Metabolites in human rectal adenocarcinoma from poor responders to preoperative radiotherapy

Tumor tissue was resected from patients with locally advanced rectal adenocarcinoma who had received neoadjuvant radiotherapy. These patients responded poorly, with at least 10% residual tumor left after treatment. Small polar and lipid metabolites were extracted from pulverized frozen tissue, chemically derivatized and measured by gas chromatography–mass spectrometry.

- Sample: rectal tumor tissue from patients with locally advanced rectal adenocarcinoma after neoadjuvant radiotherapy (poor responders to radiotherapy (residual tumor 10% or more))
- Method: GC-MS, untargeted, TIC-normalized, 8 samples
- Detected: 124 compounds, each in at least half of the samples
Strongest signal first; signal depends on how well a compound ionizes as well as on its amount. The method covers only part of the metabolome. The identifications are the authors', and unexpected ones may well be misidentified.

rank	molecule
1	myo-Inositol
2	Phosphate
3	Glutamic acid
4	Glycine
5	Urea
6	Palmitic acid
7	3-Hydroxybutyric acid
8	Phosphoethanolamine
9	Serine
10	Pyroglutamic acid
11	Ethanolamine
12	Stearic acid
13	Threonine
14	Leucine
15	Glycerol
16	Cysteinylglycine
17	Succinic acid
18	Glucose
19	Malic acid
20	Glycerol 3-phosphate
21	Valine
22	Malonic acid
23	Ascorbic acid
24	Tyrosine
25	Proline
26	Uracil
27	Oleic acid
28	Dihydrouracil
29	Alanine
30	Threonic acid
31	Isoleucine
32	N-Acetylserine
33	Phenylalanine
34	Hypotaurine
35	Galactitol
36	GABA
37	Uridine
38	Erythronolactone
39	Fumaric acid
40	UDP-N-acetylglucosamine
41	Sarcosine
42	Linoleic acid
43	Hydroxypropionic acid
44	Arachidonic acid
45	Pyrophosphate
46	Sorbitol
47	Fucose
48	Maltose
49	MG 18:1
50	2-Oxoglutaric acid
51	Nicotinamide
52	Carnitine
53	Glycolic acid
54	Creatinine
55	Cadaverine
56	Dehydroascorbic acid
57	Glycyl-glycine
58	Aspartic acid
59	1,5-Anhydrosorbitol
60	Inositol 4-phosphate
61	Hypoxanthine
62	4-Hydroxyproline
63	Myristic acid
64	Putrescine
65	Glyceric acid
66	alpha-Tocopherol
67	Palmitoleic acid
68	4-Hydroxybutyric acid
69	Ribose
70	MG 16:0
71	Cysteine
72	Aminomalonic acid
73	Lysine
74	Galactose
75	Spermidine
76	Ornithine
77	3-Phosphoglyceric acid
78	Glyceryl 1-octadecanoate
79	Gluconic acid
80	Citric acid
81	Tryptophan
82	2-Hydroxyglutaric acid
83	Galacturonic acid
84	2-Aminoisobutyric acid
85	Galactose 1-phosphate
86	3-Oxoadipic acid
87	Spermine
88	Heptadecanoic acid
89	Trehalose
90	Xylulose
91	Serotonin
92	Protocatechuic acid
93	Lactobionic acid
94	Galactinol
95	N-Acetylaspartic acid
96	Nonanoic acid
97	N-Acetylneuraminic acid
98	Fructose
99	Panose
100	Glutamine
101	CMP
102	5-Aminopentanoic acid
103	Glucose 6-phosphate
104	Fructose 6-phosphate
105	Lactic acid
106	N-Acetylglucosamine 6-phosphate
107	Ribitol
108	Ribose 5-phosphate
109	Sucrose
110	Squalene
111	Eicosenoic acid
112	Asparagine
113	Pantothenic acid
114	Ribulose 5-phosphate
115	Aminoadipic acid
116	Quinic acid
117	N-Acetylglucosamine
118	Caffeic acid
119	Cellobiose
120	gamma-Tocopherol
121	Hydrocinnamic acid
122	Cytosine
123	Quinolinic acid
124	Phosphoenolpyruvic acid

Inositol, phosphate, glutamate, glycine and urea rank near the top, as is usual for derivatized tissue extracts, along with palmitic and stearic acids and the ketone body 3-hydroxybutyrate. The resected material mixes residual tumor with fibrotic stroma and normal rectal wall. Diet-derived compounds such as quinic acid and caffeic acid probably come from the patients rather than the tumor.